ahpC, Alkyl hydroperoxide reductase C, Pseudomonas aeruginosa [Q9I6Z3]

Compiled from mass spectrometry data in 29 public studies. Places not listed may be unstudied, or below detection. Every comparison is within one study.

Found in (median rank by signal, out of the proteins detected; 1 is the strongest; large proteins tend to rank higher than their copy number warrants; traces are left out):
- cultured cells [no. 28 of 2500 (22 studies, middle half 14 to 69)]
- intracellular in epithelial cells (Pseudomonas aeruginosa with Homo sapiens) [no. 83 of 4200 (1 study)]
- cultured cells (Pseudomonas aeruginosa with Pseudomonas phage phiKZ) [no. 82 of 3000 (2 studies, 75 to 90)]
- cultured cells (Pseudomonas aeruginosa with Achromobacter xylosoxidans) [no. 100 of 840 (1 study)]
- cultured cells (Pseudomonas aeruginosa with Pseudomonas phage WCHPA-P1) [no. 200 of 3400 (1 study)]
- pellicle biofilm [no. 160 of 1800 (1 study)]

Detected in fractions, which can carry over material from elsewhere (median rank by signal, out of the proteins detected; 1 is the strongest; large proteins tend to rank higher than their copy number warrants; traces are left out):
- cultured cells, soluble fraction [no. 42 of 2200 (1 study)]
- cultured cells, cell surface [no. 100 of 930 (1 study)]
- cultured cells, extracellular vesicles [no. 140 of 1800 (1 study)]
- cultured cells, culture medium [no. 78 of 470 (2 studies, 16 to 140)]
- cultured cells, culture medium (Pseudomonas aeruginosa with Achromobacter xylosoxidans) [no. 63 of 300 (1 study)]
- cultured cells, outer membrane [no. 98 of 490 (1 study)]
- cultured cells, polyphosphate granule-enriched pellet [no. 130 of 720 (1 study)]

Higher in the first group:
- Pseudomonas aeruginosa PA14 cultures | SsoPox W263I lactonase vs inactive SsoPox 5A8 | 2.4-fold (n=4)
- Pseudomonas aeruginosa PA14 cultures | GcL lactonase vs inactive SsoPox 5A8 | 2.2-fold (n=4)
- Pseudomonas aeruginosa clinical isolate LESB58 grown in cation-adjusted Mueller-Hinton broth | hydrogen peroxide (2 h) vs untreated 2 h control | 4-fold (n=4)
- Pseudomonas aeruginosa clinical isolate LESlike1 grown in cation-adjusted Mueller-Hinton broth | hydrogen peroxide (2 h) vs untreated 2 h control | 2.4-fold (n=4)

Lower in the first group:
- Pseudomonas aeruginosa cultured in LB medium to early stationary phase | oxaborole-resistant mutant 10 vs wild type | 1.8-fold (n=4)
- Pseudomonas aeruginosa cultured in LB medium to early stationary phase | oxaborole-resistant mutant 11 vs wild type | 2.4-fold (n=4)
- Pseudomonas aeruginosa UCBPP-PA14 cells in MOPS minimal medium | nutrient-replete growth vs 48 h nitrogen starvation | 2-fold (n=4)